Title: Proteins of human bone marrow CD138+ myeloma cells recovered from the phenol phase after RNA extraction [1-403 of 2825]

CD138 (syndecan-1) marks plasma cells, and in multiple myeloma these cells are isolated from bone marrow. Here the cells were lysed in a phenol-based reagent to extract RNA, and the proteins left in the phenol phase were then precipitated with acetone, digested with trypsin and measured by label-free data-independent LC-MS/MS. The aim was to test whether this leftover fraction can give a usable proteome, so that RNA and protein can come from the same scarce sample.

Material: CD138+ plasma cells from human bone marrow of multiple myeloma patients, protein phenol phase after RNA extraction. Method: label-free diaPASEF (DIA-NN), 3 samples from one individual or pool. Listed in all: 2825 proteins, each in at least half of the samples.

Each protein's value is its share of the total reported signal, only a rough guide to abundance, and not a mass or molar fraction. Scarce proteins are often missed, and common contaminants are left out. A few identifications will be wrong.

H2AZ1 (Histone H2A.Z) [P0C0S5]: 1.2%; MZB1 (Marginal zone B- and B1-cell-specific protein) [Q8WU39]: 1.2%; IGKC (Immunoglobulin kappa constant) [P01834]: 1.1%; IGHA1 (Immunoglobulin heavy constant alpha 1) [P01876]: 1.1%; H4C1 (Histone H4) [P62805]: 0.97%; TXNDC5 (Thioredoxin domain-containing protein 5) [Q8NBS9]: 0.96%; H1-4 (Histone H1.4) [P10412]: 0.89%; H2BC12 (Histone H2B type 1-K) [O60814]: 0.87%; HSPA5 (Endoplasmic reticulum chaperone BiP) [P11021]: 0.84%; ACTB (Actin, cytoplasmic 1) [P60709]: 0.81%; MIF (Macrophage migration inhibitory factor) [P14174]: 0.76%; H3-3A (Histone H3.3) [P84243]: 0.75%; PPIA (Peptidyl-prolyl cis-trans isomerase A) [P62937]: 0.68%.
PRDX1 (Peroxiredoxin-1) [Q06830]: 0.67%; H2AC25 (Histone H2A type 3) [Q7L7L0]: 0.67%; H2AC20 (Histone H2A type 2-C) [Q16777]: 0.66%; ERP29 (Endoplasmic reticulum resident protein 29) [P30040]: 0.65%; TMSB4X (Thymosin beta-4) [P62328]: 0.63%; VIM (Vimentin) [P08670]: 0.62%; PDIA3 (Protein disulfide-isomerase A3) [P30101]: 0.57%; HSPB1 (Heat shock protein beta-1) [P04792]: 0.56%; SUB1 (Activated RNA polymerase II transcriptional coactivator p15) [P53999]: 0.5%; PRKCSH (Glucosidase 2 subunit beta) [P14314]: 0.48%; B2M (Beta-2-microglobulin) [P61769]: 0.46%; HSPE1 (10 kDa heat shock protein, mitochondrial) [P61604]: 0.45%; VCP (Transitional endoplasmic reticulum ATPase) [P55072]: 0.44%.
S100A8 (Protein S100-A8) [P05109]: 0.43%; MYL6 (Myosin light polypeptide 6) [P60660]: 0.42%; MANF (Mesencephalic astrocyte-derived neurotrophic factor) [P55145]: 0.42%; TMSB10 (Thymosin beta-10) [P63313]: 0.42%; COX6B1 (Cytochrome c oxidase subunit 6B1) [P14854]: 0.41%; CALR (Calreticulin) [P27797]: 0.4%; TXN (Thioredoxin) [P10599]: 0.4%; PDIA6 (Protein disulfide-isomerase A6) [Q15084]: 0.39%; LYZ (Lysozyme C) [P61626]: 0.39%; RPL12 (Large ribosomal subunit protein uL11) [P30050]: 0.39%; RPS19 (Small ribosomal subunit protein eS19) [P39019]: 0.39%; LGALS1 (Galectin-1) [P09382]: 0.38%; CFL1 (Cofilin-1) [P23528]: 0.38%.
RPS20 (Small ribosomal subunit protein uS10) [P60866]: 0.38%; YWHAZ (14-3-3 protein zeta/delta) [P63104]: 0.37%; FTL (Ferritin light chain) [P02792]: 0.37%; HMGB1 (High mobility group protein B1) [P09429]: 0.37%; HMGN3 (High mobility group nucleosome-binding domain-containing protein 3) [Q15651]: 0.36%; HSP90B1 (Endoplasmin) [P14625]: 0.35%; HLA-A (HLA class I histocompatibility antigen, A alpha chain) [P04439]: 0.35%; UCHL1 (Ubiquitin carboxyl-terminal hydrolase isozyme L1) [P09936]: 0.34%; ATP5F1B (ATP synthase F(1) complex subunit beta, mitochondrial) [P06576]: 0.34%; P4HB (Protein disulfide-isomerase) [P07237]: 0.33%; SDF2L1 (Stromal cell-derived factor 2-like protein 1) [Q9HCN8]: 0.33%; YWHAG (14-3-3 protein gamma) [P61981]: 0.32%; HNRNPA1 (Heterogeneous nuclear ribonucleoprotein A1) [P09651]: 0.32%.
RPS29 (Small ribosomal subunit protein uS14) [P62273]: 0.31%; PFN1 (Profilin-1) [P07737]: 0.31%; CKAP4 (Cytoskeleton-associated protein 4) [Q07065]: 0.31%; RPL3 (Large ribosomal subunit protein uL3) [P39023]: 0.31%; TPM4 (Tropomyosin alpha-4 chain) [P67936]: 0.3%; PDIA4 (Protein disulfide-isomerase A4) [P13667]: 0.3%; HNRNPA2B1 (Heterogeneous nuclear ribonucleoproteins A2/B1) [P22626]: 0.3%; H3-7 (Histone H3-7) [Q5TEC6]: 0.3%; CUTA (Protein CutA) [O60888]: 0.29%; ALDOA (Fructose-bisphosphate aldolase A) [P04075]: 0.29%; ENO1 (Alpha-enolase) [P06733]: 0.29%; H2BC14 (Histone H2B type 1-M) [Q99879]: 0.29%; TUBB4B (Tubulin beta-4B chain) [P68371]: 0.28%.
TPI1 (Triosephosphate isomerase) [P60174]: 0.28%; WARS1 (Tryptophan--tRNA ligase, cytoplasmic) [P23381]: 0.28%; PF4 (Platelet factor 4) [P02776]: 0.27%; COX5B (Cytochrome c oxidase subunit 5B, mitochondrial) [P10606]: 0.26%; H1-5 (Histone H1.5) [P16401]: 0.26%; RPS12 (Small ribosomal subunit protein eS12) [P25398]: 0.26%; LMNA (Prelamin-A/C) [P02545]: 0.26%; AHNAK (Neuroblast differentiation-associated protein AHNAK) [Q09666]: 0.26%; RPS27 (Small ribosomal subunit protein eS27) [P42677]: 0.26%; PRDX4 (Peroxiredoxin-4) [Q13162]: 0.25%; GAPDH (Glyceraldehyde-3-phosphate dehydrogenase) [P04406]: 0.25%; HNRNPC (Heterogeneous nuclear ribonucleoproteins C1/C2) [P07910]: 0.24%; PCBP1 (Poly(rC)-binding protein 1) [Q15365]: 0.24%.
PRDX2 (Peroxiredoxin-2) [P32119]: 0.23%; MTDH (Protein LYRIC) [Q86UE4]: 0.23%; RPS25 (Small ribosomal subunit protein eS25) [P62851]: 0.23%; PPIB (Peptidyl-prolyl cis-trans isomerase B) [P23284]: 0.23%; RPS8 (Small ribosomal subunit protein eS8) [P62241]: 0.22%; CORO1A (Coronin-1A) [P31146]: 0.22%; ATP5PD (ATP synthase peripheral stalk subunit d, mitochondrial) [O75947]: 0.22%; ATP5F1A (ATP synthase F(1) complex subunit alpha, mitochondrial) [P25705]: 0.22%; RPL38 (Large ribosomal subunit protein eL38) [P63173]: 0.21%; RPS27A (Ubiquitin-ribosomal protein eS31 fusion protein) [P62979]: 0.21%; FKBP11 (Peptidyl-prolyl cis-trans isomerase FKBP11) [Q9NYL4]: 0.2%; H1-2 (Histone H1.2) [P16403]: 0.2%; RPL29 (Large ribosomal subunit protein eL29) [P47914]: 0.2%.
RPS21 (Small ribosomal subunit protein eS21) [P63220]: 0.2%; HMGN2 (Non-histone chromosomal protein HMG-17) [P05204]: 0.2%; RPL6 (Large ribosomal subunit protein eL6) [Q02878]: 0.19%; RPL8 (Large ribosomal subunit protein uL2) [P62917]: 0.19%; RPS28 (Small ribosomal subunit protein eS28) [P62857]: 0.19%; RPS14 (Small ribosomal subunit protein uS11) [P62263]: 0.19%; PRDX5 (Peroxiredoxin-5, mitochondrial) [P30044]: 0.19%; RPL32 (Large ribosomal subunit protein eL32) [P62910]: 0.19%; RPL27A (Large ribosomal subunit protein uL15) [P46776]: 0.18%; NPM1 (Nucleophosmin) [P06748]: 0.18%; RPS18 (Small ribosomal subunit protein uS13) [P62269]: 0.18%; TUBB (Tubulin beta chain) [P07437]: 0.18%; SET (Protein SET) [Q01105]: 0.18%.
GANAB (Neutral alpha-glucosidase AB) [Q14697]: 0.18%; DNAJB11 (DnaJ homolog subfamily B member 11) [Q9UBS4]: 0.18%; HNRNPM (Heterogeneous nuclear ribonucleoprotein M) [P52272]: 0.18%; EZR (Ezrin) [P15311]: 0.18%; COX4I1 (Cytochrome c oxidase subunit 4 isoform 1, mitochondrial) [P13073]: 0.18%; DSTN (Destrin) [P60981]: 0.18%; H2BC20P (Putative histone H2B type 2-C) [Q6DN03]: 0.17%; MPO (Myeloperoxidase) [P05164]: 0.17%; COX5A (Cytochrome c oxidase subunit 5A, mitochondrial) [P20674]: 0.17%; RPL13 (Large ribosomal subunit protein eL13) [P26373]: 0.17%; CLIC1 (Chloride intracellular channel protein 1) [O00299]: 0.17%; TKT (Transketolase) [P29401]: 0.16%; TPD52 (Tumor protein D52) [P55327]: 0.16%.
PEBP1 (Phosphatidylethanolamine-binding protein 1) [P30086]: 0.16%; RPS5 (Small ribosomal subunit protein uS7) [P46782]: 0.16%; RPL31 (Large ribosomal subunit protein eL31) [P62899]: 0.16%; RPS16 (Small ribosomal subunit protein uS9) [P62249]: 0.16%; RPS11 (Small ribosomal subunit protein uS17) [P62280]: 0.16%; EEF1A1 (Elongation factor 1-alpha 1) [P68104]: 0.16%; TAGLN2 (Transgelin-2) [P37802]: 0.16%; GSTP1 (Glutathione S-transferase P) [P09211]: 0.16%; HNRNPD (Heterogeneous nuclear ribonucleoprotein D0) [Q14103]: 0.16%; HYOU1 (Hypoxia up-regulated protein 1) [Q9Y4L1]: 0.16%; RPL26 (Large ribosomal subunit protein uL24) [P61254]: 0.15%; LTF (Lactotransferrin) [P02788]: 0.15%; EEF1G (Elongation factor 1-gamma) [P26641]: 0.15%.
RPS4X (Small ribosomal subunit protein eS4, X isoform) [P62701]: 0.15%; HSPA9 (Stress-70 protein, mitochondrial) [P38646]: 0.15%; PARK7 (Parkinson disease protein 7) [Q99497]: 0.15%; CANX (Calnexin) [P27824]: 0.15%; HINT2 (Adenosine 5'-monophosphoramidase HINT2) [Q9BX68]: 0.15%; HNRNPK (Heterogeneous nuclear ribonucleoprotein K) [P61978]: 0.15%; RPL23 (Large ribosomal subunit protein uL14) [P62829]: 0.15%; RRBP1 (Ribosome-binding protein 1) [Q9P2E9]: 0.15%; AZU1 (Azurocidin) [P20160]: 0.15%; HBD (Hemoglobin subunit delta) [P02042]: 0.15%; MDH1 (Malate dehydrogenase, cytoplasmic) [P40925]: 0.15%; RPS10 (Small ribosomal subunit protein eS10) [P46783]: 0.15%; BANF1 (Barrier-to-autointegration factor) [O75531]: 0.15%.
FKBP2 (Peptidyl-prolyl cis-trans isomerase FKBP2) [P26885]: 0.14%; GLRX (Glutaredoxin-1) [P35754]: 0.14%; H1-3 (Histone H1.3) [P16402]: 0.14%; CNPY2 (Protein canopy homolog 2) [Q9Y2B0]: 0.14%; RPL24 (Large ribosomal subunit protein eL24) [P83731]: 0.14%; EEF2 (Elongation factor 2) [P13639]: 0.14%; ATP5IF1 (ATPase inhibitor, mitochondrial) [Q9UII2]: 0.14%; NME2 (Nucleoside diphosphate kinase B) [P22392]: 0.14%; RPS27L (Ribosomal protein eS27-like) [Q71UM5]: 0.14%; TUBA1C (Tubulin alpha-1C chain) [Q9BQE3]: 0.13%; SRP14 (Signal recognition particle 14 kDa protein) [P37108]: 0.13%; RPL5 (Large ribosomal subunit protein uL18) [P46777]: 0.13%; YWHAB (14-3-3 protein beta/alpha) [P31946]: 0.13%.
HLA-C (HLA class I histocompatibility antigen, C alpha chain) [P10321]: 0.13%; SRSF3 (Serine/arginine-rich splicing factor 3) [P84103]: 0.13%; RPL22 (Large ribosomal subunit protein eL22) [P35268]: 0.13%; SCO1 (Protein SCO1 homolog, mitochondrial) [O75880]: 0.13%; CDV3 (Protein CDV3 homolog) [Q9UKY7]: 0.13%; RPL36 (Large ribosomal subunit protein eL36) [Q9Y3U8]: 0.13%; PRDX3 (Thioredoxin-dependent peroxide reductase, mitochondrial) [P30048]: 0.13%; PGAM1 (Phosphoglycerate mutase 1) [P18669]: 0.13%; ACAT1 (Acetyl-CoA acetyltransferase, mitochondrial) [P24752]: 0.12%; HSPA8 (Heat shock cognate 71 kDa protein) [P11142]: 0.12%; MYH9 (Myosin-9) [P35579]: 0.12%; SPCS2 (Signal peptidase complex subunit 2) [Q15005]: 0.12%; S100A4 (Protein S100-A4) [P26447]: 0.12%.
RPS17 (Small ribosomal subunit protein eS17) [P08708]: 0.12%; ACTG1 (Actin, cytoplasmic 2) [P63261]: 0.12%; RPL17 (Large ribosomal subunit protein uL22) [P18621]: 0.12%; CTSL (Procathepsin L) [P07711]: 0.12%; RPN1 (Dolichyl-diphosphooligosaccharide--protein glycosyltransferase subunit 1) [P04843]: 0.12%; UQCRH (Cytochrome b-c1 complex subunit 6, mitochondrial) [P07919]: 0.12%; RPL11 (Large ribosomal subunit protein uL5) [P62913]: 0.12%; RPS26 (Small ribosomal subunit protein eS26) [P62854]: 0.12%; CNBP (CCHC-type zinc finger nucleic acid binding protein) [P62633]: 0.11%; RPL18 (Large ribosomal subunit protein eL18) [Q07020]: 0.11%; RPS6 (Small ribosomal subunit protein eS6) [P62753]: 0.11%; RPL4 (Large ribosomal subunit protein uL4) [P36578]: 0.11%; YWHAE (14-3-3 protein epsilon) [P62258]: 0.11%.
IGHG1 (Immunoglobulin heavy constant gamma 1) [P01857]: 0.11%; ARHGDIA (Rho GDP-dissociation inhibitor 1) [P52565]: 0.11%; NCL (Nucleolin) [P19338]: 0.11%; LMNB2 (Lamin-B2) [Q03252]: 0.11%; HSP90AB1 (Heat shock protein HSP 90-beta) [P08238]: 0.11%; HNRNPH1 (Heterogeneous nuclear ribonucleoprotein H) [P31943]: 0.11%; FLNA (Filamin-A) [P21333]: 0.11%; HP1BP3 (Heterochromatin protein 1-binding protein 3) [Q5SSJ5]: 0.11%; HNRNPU (Heterogeneous nuclear ribonucleoprotein U) [Q00839]: 0.11%; ALG2 (Alpha-1,3/1,6-mannosyltransferase ALG2) [Q9H553]: 0.11%; HSPD1 (60 kDa heat shock protein, mitochondrial) [P10809]: 0.11%; ANP32A (Acidic leucine-rich nuclear phosphoprotein 32 family member A) [P39687]: 0.11%; RPL27 (Large ribosomal subunit protein eL27) [P61353]: 0.11%.
SNU13 (NHP2-like protein 1) [P55769]: 0.11%; ANXA2 (Annexin A2) [P07355]: 0.11%; SOD1 (Superoxide dismutase [Cu-Zn]) [P00441]: 0.11%; RPL23A (Large ribosomal subunit protein uL23) [P62750]: 0.11%; RPL7A (Large ribosomal subunit protein eL8) [P62424]: 0.11%; LRRC59 (Leucine-rich repeat-containing protein 59) [Q96AG4]: 0.1%; SRPRB (Signal recognition particle receptor subunit beta) [Q9Y5M8]: 0.1%; PGK1 (Phosphoglycerate kinase 1) [P00558]: 0.1%; PRTN3 (Myeloblastin) [P24158]: 0.1%; HDLBP (Vigilin) [Q00341]: 0.1%; SNRPG (Small nuclear ribonucleoprotein G) [P62308]: 0.1%; SNRPD2 (Small nuclear ribonucleoprotein Sm D2) [P62316]: 0.1%; RPL14 (Large ribosomal subunit protein eL14) [P50914]: 0.1%.
PARP1 (Poly [ADP-ribose] polymerase 1) [P09874]: 0.1%; EEF1D (Elongation factor 1-delta) [P29692]: 0.1%; TUBA4A (Tubulin alpha-4A chain) [P68366]: 0.1%; PPBP (Platelet basic protein) [P02775]: 0.1%; ERH (Enhancer of rudimentary homolog) [P84090]: 0.099%; MDH2 (Malate dehydrogenase, mitochondrial) [P40926]: 0.099%; NDUFS8 (NADH dehydrogenase [ubiquinone] iron-sulfur protein 8, mitochondrial) [O00217]: 0.098%; PTBP1 (Polypyrimidine tract-binding protein 1) [P26599]: 0.098%; TXNDC12 (Thioredoxin domain-containing protein 12) [O95881]: 0.098%; RPL28 (Large ribosomal subunit protein eL28) [P46779]: 0.097%; LDHA (L-lactate dehydrogenase A chain) [P00338]: 0.096%; HMGB2 (High mobility group protein B2) [P26583]: 0.096%; UBE2V1 (Ubiquitin-conjugating enzyme E2 variant 1) [Q13404]: 0.095%.
SEC61B (Protein transport protein Sec61 subunit beta) [P60468]: 0.094%; RPSA (Small ribosomal subunit protein uS2) [P08865]: 0.094%; FBL (rRNA 2'-O-methyltransferase fibrillarin) [P22087]: 0.094%; RHOA (Transforming protein RhoA) [P61586]: 0.094%; GPKOW (G-patch domain and KOW motifs-containing protein) [Q92917]: 0.093%; HNRNPA3 (Heterogeneous nuclear ribonucleoprotein A3) [P51991]: 0.093%; PTMA (Prothymosin alpha) [P06454]: 0.09%; SEC31A (Protein transport protein Sec31A) [O94979]: 0.089%; NUCB2 (Nucleobindin-2) [P80303]: 0.088%; RPS3A (Small ribosomal subunit protein eS1) [P61247]: 0.087%; CCDC25 (Coiled-coil domain-containing protein 25) [Q86WR0]: 0.087%; HNRNPR (Heterogeneous nuclear ribonucleoprotein R) [O43390]: 0.087%; SCP2 (Sterol carrier protein 2) [P22307]: 0.086%.
NDUFA8 (NADH dehydrogenase [ubiquinone] 1 alpha subcomplex subunit 8) [P51970]: 0.086%; MSN (Moesin) [P26038]: 0.086%; RNASE3 (Eosinophil cationic protein) [P12724]: 0.085%; RAP1B (Ras-related protein Rap-1b) [P61224]: 0.085%; SND1 (Staphylococcal nuclease domain-containing protein 1) [Q7KZF4]: 0.084%; ATP5ME (ATP synthase F(0) complex subunit e, mitochondrial) [P56385]: 0.084%; TPP1 (Tripeptidyl-peptidase 1) [O14773]: 0.084%; RPS7 (Small ribosomal subunit protein eS7) [P62081]: 0.084%; RPL18A (Large ribosomal subunit protein eL20) [Q02543]: 0.084%; SFPQ (Splicing factor, proline- and glutamine-rich) [P23246]: 0.084%; RPS13 (Small ribosomal subunit protein uS15) [P62277]: 0.083%; SERPINB1 (Leukocyte elastase inhibitor) [P30740]: 0.083%; TMED10 (Transmembrane emp24 domain-containing protein 10) [P49755]: 0.083%.
EIF5A (Eukaryotic translation initiation factor 5A-1) [P63241]: 0.082%; YWHAQ (14-3-3 protein theta) [P27348]: 0.081%; RPL19 (Large ribosomal subunit protein eL19) [P84098]: 0.081%; YWHAH (14-3-3 protein eta) [Q04917]: 0.081%; TECR (Very-long-chain enoyl-CoA reductase) [Q9NZ01]: 0.081%; UBE2J1 (Ubiquitin-conjugating enzyme E2 J1) [Q9Y385]: 0.08%; GLO1 (Lactoylglutathione lyase) [Q04760]: 0.08%; DNAJC1 (DnaJ homolog subfamily C member 1) [Q96KC8]: 0.08%; UQCRC2 (Cytochrome b-c1 complex subunit 2, mitochondrial) [P22695]: 0.08%; JCHAIN (Immunoglobulin J chain) [P01591]: 0.079%; H1-10 (Histone H1.10) [Q92522]: 0.077%; NAMPT (Nicotinamide phosphoribosyltransferase) [P43490]: 0.076%; SARS1 (Serine--tRNA ligase, cytoplasmic) [P49591]: 0.076%.
EIF4G1 (Eukaryotic translation initiation factor 4 gamma 1) [Q04637]: 0.076%; ATP2A3 (Sarcoplasmic/endoplasmic reticulum calcium ATPase 3) [Q93084]: 0.076%; SRSF1 (Serine/arginine-rich splicing factor 1) [Q07955]: 0.075%; TLN1 (Talin-1) [Q9Y490]: 0.075%; HP (Haptoglobin) [P00738]: 0.075%; SH3BGRL3 (SH3 domain-binding glutamic acid-rich-like protein 3) [Q9H299]: 0.075%; PHGDH (D-3-phosphoglycerate dehydrogenase) [O43175]: 0.075%; CBX3 (Chromobox protein homolog 3) [Q13185]: 0.074%; NANS (N-acetylneuraminate-9-phosphate synthase) [Q9NR45]: 0.074%; LSM3 (U6 snRNA-associated Sm-like protein LSm3) [P62310]: 0.073%; ACO2 (Aconitate hydratase, mitochondrial) [Q99798]: 0.073%; RPL10A (Large ribosomal subunit protein uL1) [P62906]: 0.073%; RPL34 (Large ribosomal subunit protein eL34) [P49207]: 0.072%.
SERBP1 (SERPINE1 mRNA-binding protein 1) [Q8NC51]: 0.072%; ITGB3 (Integrin beta-3) [P05106]: 0.072%; ACTR3 (Actin-related protein 3) [P61158]: 0.072%; NDUFA2 (NADH dehydrogenase [ubiquinone] 1 alpha subcomplex subunit 2) [O43678]: 0.072%; ATP5PF (ATP synthase peripheral stalk subunit F6, mitochondrial) [P18859]: 0.071%; DDX17 (Probable ATP-dependent RNA helicase DDX17) [Q92841]: 0.071%; HNRNPL (Heterogeneous nuclear ribonucleoprotein L) [P14866]: 0.071%; CAPZA1 (F-actin-capping protein subunit alpha-1) [P52907]: 0.071%; PPA1 (Inorganic pyrophosphatase) [Q15181]: 0.068%; RPS23 (Small ribosomal subunit protein uS12) [P62266]: 0.068%; H1-0 (Histone H1.0) [P07305]: 0.068%; PGRMC2 (Membrane-associated progesterone receptor component 2) [O15173]: 0.068%; AK2 (Adenylate kinase 2, mitochondrial) [P54819]: 0.068%.
RBM3 (RNA-binding protein 3) [P98179]: 0.068%; RPLP2 (Large ribosomal subunit protein P2) [P05387]: 0.067%; RPL7 (Large ribosomal subunit protein uL30) [P18124]: 0.067%; PSME1 (Proteasome activator complex subunit 1) [Q06323]: 0.067%; SSBP1 (Single-stranded DNA-binding protein, mitochondrial) [Q04837]: 0.067%; HINT1 (Adenosine 5'-monophosphoramidase HINT1) [P49773]: 0.066%; MBNL1 (Muscleblind-like protein 1) [Q9NR56]: 0.066%; CAP1 (Adenylyl cyclase-associated protein 1) [Q01518]: 0.065%; ATP5F1D (ATP synthase F(1) complex subunit delta, mitochondrial) [P30049]: 0.065%; RPS15A (Small ribosomal subunit protein uS8) [P62244]: 0.065%; HMGA1 (High mobility group protein HMG-I/HMG-Y) [P17096]: 0.065%; TES (Testin) [Q9UGI8]: 0.065%; RPL35 (Large ribosomal subunit protein uL29) [P42766]: 0.065%.
ACAA1 (3-ketoacyl-CoA thiolase, peroxisomal) [P09110]: 0.064%; TSTD1 (Thiosulfate:glutathione sulfurtransferase) [Q8NFU3]: 0.064%; PSAP (Prosaposin) [P07602]: 0.064%; ARPC5L (Actin-related protein 2/3 complex subunit 5-like protein) [Q9BPX5]: 0.064%; APOH (Beta-2-glycoprotein 1) [P02749]: 0.064%; PTGES3 (Prostaglandin E synthase 3) [Q15185]: 0.064%; CD74 (HLA class II histocompatibility antigen gamma chain) [P04233]: 0.064%; NAP1L1 (Nucleosome assembly protein 1-like 1) [P55209]: 0.063%; PCK2 (Phosphoenolpyruvate carboxykinase [GTP], mitochondrial) [Q16822]: 0.063%; RAC2 (Ras-related C3 botulinum toxin substrate 2) [P15153]: 0.063%; GDI2 (Rab GDP dissociation inhibitor beta) [P50395]: 0.063%; KHSRP (Far upstream element-binding protein 2) [Q92945]: 0.063%; RPS3 (Small ribosomal subunit protein uS3) [P23396]: 0.062%.
TUBB1 (Tubulin beta-1 chain) [Q9H4B7]: 0.062%; FTH1 (Ferritin heavy chain) [P02794]: 0.062%; CRELD2 (Protein disulfide isomerase CRELD2) [Q6UXH1]: 0.062%; STT3B (Dolichyl-diphosphooligosaccharide--protein glycosyltransferase subunit STT3B) [Q8TCJ2]: 0.062%; RAN (GTP-binding nuclear protein Ran) [P62826]: 0.062%; DDOST (Dolichyl-diphosphooligosaccharide--protein glycosyltransferase 48 kDa subunit) [P39656]: 0.062%; HNRNPDL (Heterogeneous nuclear ribonucleoprotein D-like) [O14979]: 0.061%; MLEC (Malectin) [Q14165]: 0.061%; RPL21 (Large ribosomal subunit protein eL21) [P46778]: 0.061%; CRIP1 (Cysteine-rich protein 1) [P50238]: 0.061%; REEP5 (Receptor expression-enhancing protein 5) [Q00765]: 0.061%; LASP1 (LIM and SH3 domain protein 1) [Q14847]: 0.06%; DPP7 (Dipeptidyl peptidase 2) [Q9UHL4]: 0.06%.
COX7C (Cytochrome c oxidase subunit 7C, mitochondrial) [P15954]: 0.06%; MAP4 (Microtubule-associated protein 4) [P27816]: 0.06%; ITGA2B (Integrin alpha-IIb) [P08514]: 0.059%; TMA7 (Translation machinery-associated protein 7) [Q9Y2S6]: 0.059%; SRP9 (Signal recognition particle 9 kDa protein) [P49458]: 0.059%; TAF15 (TATA-binding protein-associated factor 2N) [Q92804]: 0.059%; EIF3A (Eukaryotic translation initiation factor 3 subunit A) [Q14152]: 0.058%; RNASET2 (Ribonuclease T2) [O00584]: 0.058%; TUBB6 (Tubulin beta-6 chain) [Q9BUF5]: 0.058%; TBL2 (Transducin beta-like protein 2) [Q9Y4P3]: 0.057%; EML4 (Echinoderm microtubule-associated protein-like 4) [Q9HC35]: 0.057%; LDHB (L-lactate dehydrogenase B chain) [P07195]: 0.057%; VARS1 (Valine--tRNA ligase) [P26640]: 0.057%.
SHMT2 (Serine hydroxymethyltransferase, mitochondrial) [P34897]: 0.057%; DAP (Death-associated protein 1) [P51397]: 0.057%; EIF4A2 (Eukaryotic initiation factor 4A-II) [Q14240]: 0.057%; DHX9 (ATP-dependent RNA helicase A) [Q08211]: 0.057%; TMED9 (Transmembrane emp24 domain-containing protein 9) [Q9BVK6]: 0.056%; SELENOF (Selenoprotein F) [O60613]: 0.056%; C1QBP (Complement component 1 Q subcomponent-binding protein, mitochondrial) [Q07021]: 0.056%; EPRS1 (Bifunctional glutamate/proline--tRNA ligase) [P07814]: 0.055%; MESD (LRP chaperone MESD) [Q14696]: 0.055%; EIF1AX (Eukaryotic translation initiation factor 1A, X-chromosomal) [P47813]: 0.055%; DAZAP1 (DAZ-associated protein 1) [Q96EP5]: 0.055%; UGGT1 (UDP-glucose:glycoprotein glucosyltransferase 1) [Q9NYU2]: 0.054%; TPM3 (Tropomyosin alpha-3 chain) [P06753]: 0.054%.
PAICS (Bifunctional phosphoribosylaminoimidazole carboxylase/phosphoribosylaminoimidazole succinocarboxamide synthetase) [P22234]: 0.054%; SNRPE (Small nuclear ribonucleoprotein E) [P62304]: 0.054%; S100A12 (Protein S100-A12) [P80511]: 0.054%; TRIM28 (Transcription intermediary factor 1-beta) [Q13263]: 0.054%; FKBP1A (Peptidyl-prolyl cis-trans isomerase FKBP1A) [P62942]: 0.054%; NONO (Non-POU domain-containing octamer-binding protein) [Q15233]: 0.053%; HSP90AA1 (Heat shock protein HSP 90-alpha) [P07900]: 0.053%; RPL37A (Large ribosomal subunit protein eL43) [P61513]: 0.053%; SOD2 (Superoxide dismutase [Mn], mitochondrial) [P04179]: 0.053%; PLEC (Plectin) [Q15149]: 0.053%; ARFGAP3 (ADP-ribosylation factor GTPase-activating protein 3) [Q9NP61]: 0.053%; RPS24 (Small ribosomal subunit protein eS24) [P62847]: 0.052%; COX6A1 (Cytochrome c oxidase subunit 6A1, mitochondrial) [P12074]: 0.052%.
KHDRBS1 (KH domain-containing, RNA-binding, signal transduction-associated protein 1) [Q07666]: 0.052%; SRSF2 (Serine/arginine-rich splicing factor 2) [Q01130]: 0.052%; EEF1B2 (Elongation factor 1-beta) [P24534]: 0.052%; ATP5PO (ATP synthase peripheral stalk subunit OSCP, mitochondrial) [P48047]: 0.052%; PTPN6 (Tyrosine-protein phosphatase non-receptor type 6) [P29350]: 0.051%; NDUFS6 (NADH dehydrogenase [ubiquinone] iron-sulfur protein 6, mitochondrial) [O75380]: 0.051%; HCLS1 (Hematopoietic lineage cell-specific protein) [P14317]: 0.051%; NDUFA5 (NADH dehydrogenase [ubiquinone] 1 alpha subcomplex subunit 5) [Q16718]: 0.051%; BLVRB (Flavin reductase (NADPH)) [P30043]: 0.05%; TAPBP (Tapasin) [O15533]: 0.05%; RPL10 (Large ribosomal subunit protein uL16) [P27635]: 0.05%; HSPA1A (Heat shock 70 kDa protein 1A) [P0DMV8]: 0.049%; APEX1 (DNA repair nuclease/redox regulator APEX1) [P27695]: 0.049%.
FGA (Fibrinogen alpha chain) [P02671]: 0.049%; LMAN1 (Protein ERGIC-53) [P49257]: 0.049%; ICAM3 (Intercellular adhesion molecule 3) [P32942]: 0.049%; NEDD8 (Ubiquitin-like protein NEDD8) [Q15843]: 0.048%; NDUFS5 (NADH dehydrogenase [ubiquinone] iron-sulfur protein 5) [O43920]: 0.048%; THBS1 (Thrombospondin-1) [P07996]: 0.048%; DYNC1I2 (Cytoplasmic dynein 1 intermediate chain 2) [Q13409]: 0.048%; SDHB (Succinate dehydrogenase [ubiquinone] iron-sulfur subunit, mitochondrial) [P21912]: 0.047%; PRRC1 (Protein PRRC1) [Q96M27]: 0.047%; GUSB (Beta-glucuronidase) [P08236]: 0.047%; S100A11 (Protein S100-A11) [P31949]: 0.047%; VTN (Vitronectin) [P04004]: 0.047%; VDAC1 (Non-selective voltage-gated ion channel VDAC1) [P21796]: 0.047%.
HLA-B (HLA class I histocompatibility antigen, B alpha chain) [P01889]: 0.047%; TALDO1 (Transaldolase) [P37837]: 0.047%; SUCLG1 (Succinate--CoA ligase [ADP/GDP-forming] subunit alpha, mitochondrial) [P53597]: 0.047%; CYCS (Cytochrome c) [P99999]: 0.046%; PDHA1 (Pyruvate dehydrogenase E1 component subunit alpha, somatic form, mitochondrial) [P08559]: 0.046%; NDUFB10 (NADH dehydrogenase [ubiquinone] 1 beta subcomplex subunit 10) [O96000]: 0.046%; SPN (Leukosialin) [P16150]: 0.046%; NOP10 (H/ACA ribonucleoprotein complex subunit 3) [Q9NPE3]: 0.045%; RNH1 (Ribonuclease inhibitor) [P13489]: 0.045%; CDC42 (Cell division control protein 42 homolog) [P60953]: 0.045%; PSMA5 (Proteasome subunit alpha type-5) [P28066]: 0.045%; STIP1 (Stress-induced-phosphoprotein 1) [P31948]: 0.045%; UBQLN1 (Ubiquilin-1) [Q9UMX0]: 0.045%.

Values are percentage shares of the total protein signal, not absolute amounts, and the replicates are technical repeats of one sample from one individual. The list shows plasma cell features: MZB1, immunoglobulin kappa and alpha chains, and a heavy load of ER folding machinery (BiP, TXNDC5, ERP29, PDIA3, PDIA6, calreticulin and endoplasmin). The material is not pure, however. Hemoglobin beta and neutrophil defensin 1 (1.2% each) rank level with MZB1 and above the immunoglobulin chains. Other neutrophil and myeloid proteins (S100A8, S100A9, cathepsin G, lysozyme) also appear, which suggests non-plasma cells were carried over from the bone marrow.